== Conditioned medium of human cancer-associated fibroblasts compared with KRAS-mutant colorectal cancer cell lines (rows 1–263 of 790) ==

Serum-free conditioned media collected after 24 hours were compared by multiplexed mass spectrometry. One side is stromal cells: colorectal and lung cancer-associated fibroblasts and pancreatic stellate cells. The other is three KRAS-mutant colorectal cancer lines (H747, LIM2099, SW620). The comparison points to proteins the stroma contributes to the tumour environment.

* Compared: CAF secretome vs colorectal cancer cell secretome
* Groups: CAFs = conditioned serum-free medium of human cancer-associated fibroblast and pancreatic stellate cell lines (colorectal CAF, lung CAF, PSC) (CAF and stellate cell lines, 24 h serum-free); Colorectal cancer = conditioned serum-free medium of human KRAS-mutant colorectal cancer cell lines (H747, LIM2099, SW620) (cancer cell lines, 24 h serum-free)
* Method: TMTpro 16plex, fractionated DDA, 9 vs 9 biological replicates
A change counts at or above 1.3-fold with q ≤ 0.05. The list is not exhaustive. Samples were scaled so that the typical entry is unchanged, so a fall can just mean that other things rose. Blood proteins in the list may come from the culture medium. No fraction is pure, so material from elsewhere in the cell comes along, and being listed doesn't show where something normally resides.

Of 4142 proteins tested, 459 were higher and 331 lower in “CAFs” than in “Colorectal cancer”.

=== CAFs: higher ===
gene	protein_name	fold	consistent_replicates
DCN	Decorin	13-fold	9/9
FSTL1	Follistatin-related protein 1	12-fold	9/9
COL3A1	Collagen alpha-1(III) chain	11-fold	9/9
IGFBP5	Insulin-like growth factor-binding protein 5	9.9-fold	9/9
COL1A1	Collagen alpha-1(I) chain	8.7-fold	9/9
THBS2	Thrombospondin-2	8.1-fold	9/9
FBN1	Fibrillin-1	8.1-fold	9/9
COL1A2	Collagen alpha-2(I) chain	7.9-fold	9/9
FBN2	Fibrillin-2	7.4-fold	9/9
PAMR1	Inactive serine protease PAMR1	7.3-fold	9/9
MASP1	Mannan-binding lectin serine protease 1	7.2-fold	9/9
COL5A2	Collagen alpha-2(V) chain	6.6-fold	9/9
SPARC	SPARC	6.5-fold	9/9
OLFML3	Olfactomedin-like protein 3	6.3-fold	9/9
TAGLN	Transgelin	6.3-fold	9/9
LUM	Lumican	6.2-fold	9/9
MMP3	Stromelysin-1	6.1-fold	9/9
IGFBP7	Insulin-like growth factor-binding protein 7	6.1-fold	9/9
ISLR	Immunoglobulin superfamily containing leucine-rich repeat protein	6-fold	6/6
PTN	Pleiotrophin	6-fold	9/9
CD248	Endosialin	5.8-fold	9/9
FBLN2	Fibulin-2	5.8-fold	9/9
CALD1	Caldesmon	5.8-fold	9/9
C1R	Complement C1r subcomponent	5.7-fold	9/9
COL4A2	Collagen alpha-2(IV) chain	5.7-fold	9/9
BASP1	Brain acid soluble protein 1	5.7-fold	9/9
POSTN	Periostin	5.6-fold	8/9
VCAN	Versican core protein	5.5-fold	9/9
FBLN5	Fibulin-5	5.4-fold	9/9
C1S	Complement C1s subcomponent	5.3-fold	9/9
NPTX1	Neuronal pentraxin-1	5.3-fold	9/9
NEXN	Nexilin	5-fold	9/9
DKK3	Dickkopf-related protein 3	5-fold	9/9
PCOLCE	Procollagen C-endopeptidase enhancer 1	4.9-fold	9/9
NID2	Nidogen-2	4.9-fold	9/9
LAMA2	Laminin subunit alpha-2	4.9-fold	9/9
SVEP1	Sushi, von Willebrand factor type A, EGF and pentraxin domain-containing protein 1	4.8-fold	9/9
PXDN	Peroxidasin homolog	4.7-fold	9/9
COL6A2	Collagen alpha-2(VI) chain	4.7-fold	9/9
HGF	Hepatocyte growth factor	4.7-fold	6/6
DES	Desmin	4.7-fold	9/9
FBLN1	Fibulin-1	4.7-fold	9/9
COL5A1	Collagen alpha-1(V) chain	4.6-fold	9/9
LTBP1	Latent-transforming growth factor beta-binding protein 1	4.6-fold	9/9
COL2A1	Collagen alpha-1(II) chain	4.6-fold	9/9
TPM1	Tropomyosin alpha-1 chain	4.4-fold	9/9
BGN	Biglycan	4.4-fold	9/9
EMILIN1	EMILIN-1	4.3-fold	9/9
RCN3	Reticulocalbin-3	4.3-fold	9/9
ADAMTS1	A disintegrin and metalloproteinase with thrombospondin motifs 1	4.3-fold	9/9
ACTA1	Actin, alpha skeletal muscle	4.3-fold	8/8
LAMA4	Laminin subunit alpha-4	4.1-fold	9/9
FST	Follistatin	4.1-fold	9/9
SERPINH1	Serpin H1	4-fold	9/9
EFEMP2	EGF-containing fibulin-like extracellular matrix protein 2	4-fold	9/9
SPON2	Spondin-2	4-fold	9/9
FKBP10	Peptidyl-prolyl cis-trans isomerase FKBP10	3.8-fold	9/9
SOD3	Extracellular superoxide dismutase [Cu-Zn]	3.7-fold	8/9
PALLD	Palladin	3.6-fold	9/9
CDH11	Cadherin-11	3.6-fold	9/9
ANXA5	Annexin A5	3.6-fold	9/9
LRP1	Prolow-density lipoprotein receptor-related protein 1	3.6-fold	9/9
MXRA5	Matrix-remodeling-associated protein 5	3.5-fold	6/6
SCUBE3	Signal peptide, CUB and EGF-like domain-containing protein 3	3.5-fold	8/9
VEGFC	Vascular endothelial growth factor C	3.5-fold	9/9
CALU	Calumenin	3.5-fold	9/9
MMP2	72 kDa type IV collagenase	3.5-fold	9/9
CCDC80	Coiled-coil domain-containing protein 80	3.5-fold	9/9
CDH6	Cadherin-6	3.4-fold	9/9
COL8A1	Collagen alpha-1(VIII) chain	3.4-fold	9/9
GREM1	Gremlin-1	3.4-fold	9/9
MFAP4	Microfibril-associated glycoprotein 4	3.3-fold	6/6
ENSEMBL:ENSBTAP00000016046	(Bos taurus) similar to fibulin-1 C isoform 1	3.3-fold	9/9
MYL9	Myosin regulatory light polypeptide 9	3.2-fold	9/9
CPQ	Carboxypeptidase Q	3.2-fold	9/9
VIM	Vimentin	3.2-fold	9/9
RFTN1	Raftlin	3.2-fold	9/9
ANXA6	Annexin A6	3.2-fold	9/9
STC2	Stanniocalcin-2	3.1-fold	9/9
PTGDS	Prostaglandin-H2 D-isomerase	3.1-fold	9/9
COL4A1	Collagen alpha-1(IV) chain	3.1-fold	9/9
ANTXR1	Anthrax toxin receptor 1	3.1-fold	9/9
LOX	Protein-lysine 6-oxidase	3-fold	9/9
LOXL2	Lysyl oxidase homolog 2	3-fold	9/9
MAP1A	Microtubule-associated protein 1A	3-fold	9/9
SFRP1	Secreted frizzled-related protein 1	3-fold	9/9
RPS4Y1	Small ribosomal subunit protein eS4, Y isoform 1	3-fold	9/9
FLNC	Filamin-C	3-fold	9/9
AEBP1	Adipocyte enhancer-binding protein 1	3-fold	9/9
SERPING1	Plasma protease C1 inhibitor	3-fold	9/9
FKBP7	Peptidyl-prolyl cis-trans isomerase FKBP7	2.9-fold	9/9
IGF2	Insulin-like growth factor 2	2.9-fold	9/9
COL12A1	Collagen alpha-1(XII) chain	2.9-fold	9/9
COL6A1	Collagen alpha-1(VI) chain	2.9-fold	9/9
MXRA8	Matrix remodeling-associated protein 8	2.9-fold	9/9
PODN	Podocan	2.9-fold	6/6
ITGA5	Integrin alpha-5	2.9-fold	9/9
IGFBP3	Insulin-like growth factor-binding protein 3	2.8-fold	9/9
LRRC17	Leucine-rich repeat-containing protein 17	2.8-fold	9/9
EHD2	EH domain-containing protein 2	2.8-fold	9/9
NID1	Nidogen-1	2.8-fold	9/9
COL5A3	Collagen alpha-3(V) chain	2.7-fold	8/9
VASN	Vasorin	2.7-fold	9/9
THY1	Thy-1 membrane glycoprotein	2.7-fold	9/9
SGTB	Small glutamine-rich tetratricopeptide repeat-containing protein beta	2.7-fold	9/9
SERPINE2	Glia-derived nexin	2.6-fold	9/9
ADAMTS7	A disintegrin and metalloproteinase with thrombospondin motifs 7	2.6-fold	9/9
SERPINB2	Plasminogen activator inhibitor 2	2.6-fold	9/9
SERPINF1	Pigment epithelium-derived factor	2.6-fold	9/9
ATP2B4	Plasma membrane calcium-transporting ATPase 4	2.6-fold	9/9
MFGE8	Lactadherin	2.6-fold	9/9
UCHL1	Ubiquitin carboxyl-terminal hydrolase isozyme L1	2.5-fold	9/9
LAMB1	Laminin subunit beta-1	2.5-fold	9/9
ADAMTS2	A disintegrin and metalloproteinase with thrombospondin motifs 2	2.5-fold	6/6
PLOD1	Procollagen-lysine,2-oxoglutarate 5-dioxygenase 1	2.5-fold	9/9
COL6A3	Collagen alpha-3(VI) chain	2.4-fold	9/9
VPS53	Vacuolar protein sorting-associated protein 53 homolog	2.4-fold	6/6
TNFRSF11B	Tumor necrosis factor receptor superfamily member 11B	2.4-fold	9/9
PDLIM2	PDZ and LIM domain protein 2	2.4-fold	9/9
P3H1	Prolyl 3-hydroxylase 1	2.4-fold	9/9
LAMC1	Laminin subunit gamma-1	2.3-fold	9/9
IGFBP4	Insulin-like growth factor-binding protein 4	2.3-fold	9/9
ACTC1	Actin, alpha cardiac muscle 1	2.3-fold	9/9
MAP1B	Microtubule-associated protein 1B	2.3-fold	9/9
FERMT2	Fermitin family homolog 2	2.3-fold	9/9
LTBP2	Latent-transforming growth factor beta-binding protein 2	2.3-fold	9/9
CD151	CD151 antigen	2.3-fold	9/9
TPM2	Tropomyosin beta chain	2.3-fold	9/9
CBS	Cystathionine beta-synthase-like protein	2.2-fold	9/9
CSPG4	Chondroitin sulfate proteoglycan 4	2.2-fold	9/9
PAPPA	Pappalysin-1	2.2-fold	8/9
DHX30	ATP-dependent RNA helicase DHX30	2.2-fold	6/6

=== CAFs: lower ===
symbol	name	fold	consistent_replicates
CST7	Cystatin-F	8.3-fold	6/6
MSLN	Mesothelin	3.9-fold	9/9
PTMA	Prothymosin alpha	3.6-fold	9/9
CKS1B	Cyclin-dependent kinases regulatory subunit 1	3.5-fold	9/9
EFNB2	Ephrin-B2	3.4-fold	9/9
IMUP	Immortalization up-regulated protein	3.4-fold	8/9
IGFBP1	Insulin-like growth factor-binding protein 1	3-fold	9/9
LGALS3BP	Galectin-3-binding protein	2.4-fold	9/9
LAD1	Ladinin-1	2.4-fold	9/9
HMGB2	High mobility group protein B2	2.4-fold	9/9
HMGN2	Non-histone chromosomal protein HMG-17	2.3-fold	9/9
ANXA3	Annexin A3	2.3-fold	9/9
SUMO2	Small ubiquitin-related modifier 2	2.3-fold	9/9
HMGN3	High mobility group nucleosome-binding domain-containing protein 3	2.3-fold	9/9
CADM4	Cell adhesion molecule 4	2.3-fold	9/9
CBX3	Chromobox protein homolog 3	2.2-fold	9/9
SET	Protein SET	2.2-fold	9/9
HMGN5	High mobility group nucleosome-binding domain-containing protein 5	2.2-fold	9/9
L1CAM	Neural cell adhesion molecule L1	2.2-fold	9/9
ICAM2	Intercellular adhesion molecule 2	2.2-fold	9/9
H2BC26	Histone H2B type 3-B	2.2-fold	9/9
VAMP8	Vesicle-associated membrane protein 8	2.1-fold	9/9
HMGN1	Non-histone chromosomal protein HMG-14	2.1-fold	9/9
EZR	Ezrin	2.1-fold	9/9
RBMX	RNA-binding motif protein, X chromosome	2.1-fold	9/9
KRT8	Keratin, type II cytoskeletal 8	2-fold	9/9
SUMO4	Small ubiquitin-related modifier 4	2-fold	9/9
PTPRJ	Receptor-type tyrosine-protein phosphatase eta	2-fold	9/9
MISP	Mitotic interactor and substrate of PLK1	2-fold	9/9
CWC15	Spliceosome-associated protein CWC15 homolog	2-fold	9/9
LIPH	Lipase member H	2-fold	9/9
HDGF	Hepatoma-derived growth factor	2-fold	9/9
NFYA	Nuclear transcription factor Y subunit alpha	2-fold	9/9
QPCT	Glutaminyl-peptide cyclotransferase	2-fold	9/9
NCL	Nucleolin	2-fold	9/9
TCEAL4	Transcription elongation factor A protein-like 4	1.9-fold	9/9
PSIP1	PC4 and SFRS1-interacting protein	1.9-fold	9/9
SH3BGRL2	SH3 domain-binding glutamic acid-rich-like protein 2	1.9-fold	9/9
HNRNPDL	Heterogeneous nuclear ribonucleoprotein D-like	1.9-fold	9/9
HMGA1	High mobility group protein HMG-I/HMG-Y	1.9-fold	9/9
GOLM1	Golgi membrane protein 1	1.9-fold	9/9
TNFRSF21	Tumor necrosis factor receptor superfamily member 21	1.9-fold	9/9
ASDURF	ASNSD1 upstream open reading frame protein	1.8-fold	9/9
GPC4	Glypican-4	1.8-fold	6/6
F11R	Junctional adhesion molecule A	1.8-fold	9/9
TAF15	TATA-binding protein-associated factor 2N	1.8-fold	9/9
JPT2	Jupiter microtubule associated homolog 2	1.8-fold	9/9
LMNB1	Lamin-B1	1.8-fold	9/9
SDC4	Syndecan-4	1.8-fold	9/9
HNRNPA0	Heterogeneous nuclear ribonucleoprotein A0	1.8-fold	9/9
NKRF	NF-kappa-B-repressing factor	1.8-fold	9/9
HGFAC	Hepatocyte growth factor activator serine protease	1.8-fold	9/9
PAIP2	Polyadenylate-binding protein-interacting protein 2	1.8-fold	9/9
PDGFB	Platelet-derived growth factor subunit B	1.8-fold	8/9
HNRNPU	Heterogeneous nuclear ribonucleoprotein U	1.8-fold	9/9
PTER	N-acetyltaurine hydrolase	1.8-fold	9/9
PPP1R2	Protein phosphatase inhibitor 2	1.8-fold	9/9
ARPP19	cAMP-regulated phosphoprotein 19	1.8-fold	9/9
BCL2L1	Bcl-2-like protein 1	1.8-fold	9/9
ARGLU1	Arginine and glutamate-rich protein 1	1.8-fold	9/9
LDHB	L-lactate dehydrogenase B chain	1.8-fold	9/9
HMGB1	High mobility group protein B1	1.8-fold	9/9
TXN	Thioredoxin	1.8-fold	9/9
PCBD1	Pterin-4-alpha-carbinolamine dehydratase	1.7-fold	9/9
SRP9	Signal recognition particle 9 kDa protein	1.7-fold	9/9
PCNP	PEST proteolytic signal-containing nuclear protein	1.7-fold	9/9
SERPINB1	Leukocyte elastase inhibitor	1.7-fold	9/9
LSM5	U6 snRNA-associated Sm-like protein LSm5	1.7-fold	9/9
TPI1	Triosephosphate isomerase	1.7-fold	9/9
NASP	Nuclear autoantigenic sperm protein	1.7-fold	9/9
CTSD	Cathepsin D	1.7-fold	9/9
SFN	14-3-3 protein sigma	1.7-fold	9/9
HEXIM1	Protein HEXIM1	1.7-fold	9/9
CLSTN3	Calsyntenin-3	1.7-fold	9/9
FTH1	Ferritin heavy chain	1.7-fold	9/9
SUMO1	Small ubiquitin-related modifier 1	1.7-fold	8/9
SYNGR2	Synaptogyrin-2	1.7-fold	9/9
VWA1	von Willebrand factor A domain-containing protein 1	1.7-fold	9/9
HNRNPC	Heterogeneous nuclear ribonucleoproteins C1/C2	1.7-fold	9/9
ENO2	Gamma-enolase	1.7-fold	9/9
CHAMP1	Chromosome alignment-maintaining phosphoprotein 1	1.7-fold	9/9
TPD52	Tumor protein D52	1.7-fold	9/9
SSNA1	Microtubule nucleation factor SSNA1	1.7-fold	9/9
NOP14	Nucleolar protein 14	1.7-fold	8/9
SOD1	Superoxide dismutase [Cu-Zn]	1.7-fold	9/9
ANP32B	Acidic leucine-rich nuclear phosphoprotein 32 family member B	1.7-fold	9/9
FUCA1	Tissue alpha-L-fucosidase	1.7-fold	9/9
CFDP1	Craniofacial development protein 1	1.7-fold	9/9
STMN1	Stathmin	1.7-fold	9/9
BANF1	Barrier-to-autointegration factor	1.7-fold	9/9
KRT18	Keratin, type I cytoskeletal 18	1.6-fold	9/9
ALYREF	THO complex subunit 4	1.6-fold	9/9
SRSF6	Serine/arginine-rich splicing factor 6	1.6-fold	9/9
SUB1	Activated RNA polymerase II transcriptional coactivator p15	1.6-fold	9/9
MFAP1	Microfibrillar-associated protein 1	1.6-fold	9/9
GGH	Gamma-glutamyl hydrolase	1.6-fold	9/9
ENSA	Alpha-endosulfine	1.6-fold	9/9
JPT1	Jupiter microtubule associated homolog 1	1.6-fold	9/9
KNTC1	Kinetochore-associated protein 1	1.6-fold	9/9
L1RE1	LINE-1 retrotransposable element ORF1 protein	1.6-fold	9/9
PCNA	Proliferating cell nuclear antigen	1.6-fold	9/9
LAMP2	Lysosome-associated membrane glycoprotein 2	1.6-fold	9/9
SRSF1	Serine/arginine-rich splicing factor 1	1.6-fold	9/9
CNOT9	CCR4-NOT transcription complex subunit 9	1.6-fold	8/9
CTCF	Transcriptional repressor CTCF	1.6-fold	9/9
RRP1	Ribosomal RNA processing protein 1 homolog A	1.6-fold	9/9
SMAP	Small acidic protein	1.6-fold	9/9
PAM	Peptidyl-glycine alpha-amidating monooxygenase	1.6-fold	9/9
BCLAF1	Bcl-2-associated transcription factor 1	1.6-fold	9/9
DUT	Deoxyuridine 5'-triphosphate nucleotidohydrolase, mitochondrial	1.6-fold	9/9
PSME3IP1	PSME3-interacting protein	1.6-fold	9/9
FEN1	Flap endonuclease 1	1.6-fold	9/9
HNRNPA1	Heterogeneous nuclear ribonucleoprotein A1	1.6-fold	9/9
FAU	Ubiquitin-like FUBI-ribosomal protein eS30 fusion protein	1.6-fold	9/9
H1-2	Histone H1.2	1.6-fold	9/9
EPCAM	Epithelial cell adhesion molecule	1.6-fold	9/9
TSTD1	Thiosulfate:glutathione sulfurtransferase	1.6-fold	9/9
HNRNPD	Heterogeneous nuclear ribonucleoprotein D0	1.6-fold	9/9
NUDT5	ADP-sugar pyrophosphatase	1.6-fold	9/9
KHDRBS1	KH domain-containing, RNA-binding, signal transduction-associated protein 1	1.6-fold	9/9
NAT10	RNA cytidine acetyltransferase	1.6-fold	9/9
DDX10	Probable ATP-dependent RNA helicase DDX10	1.6-fold	9/9
IFI30	Gamma-interferon-inducible lysosomal thiol reductase	1.6-fold	9/9
THOP1	Thimet oligopeptidase	1.6-fold	9/9
DEK	Protein DEK	1.5-fold	9/9
SARG	Specifically androgen-regulated gene protein	1.5-fold	9/9
YY2	Transcription factor YY2	1.5-fold	6/6
CACYBP	Calcyclin-binding protein	1.5-fold	9/9
YTHDC1	YTH domain-containing protein 1	1.5-fold	9/9
RTF2	Replication termination factor 2	1.5-fold	9/9
PARP1	Poly [ADP-ribose] polymerase 1	1.5-fold	9/9

Proteins higher in the fibroblast media are stromal matrix and matrix regulators: collagens I, III, IV and V, decorin, lumican, versican, fibulins, periostin, MMP3 and pleiotrophin. Proteins higher in the colorectal cancer media include epithelial markers such as mesothelin, keratin 8, ladinin-1 and MISP, and nuclear HMG proteins released from the cells. Both sides pool different cell lines, and the nine replicates per side are repeats of three cell lines. The stromal side includes pancreatic stellate cells.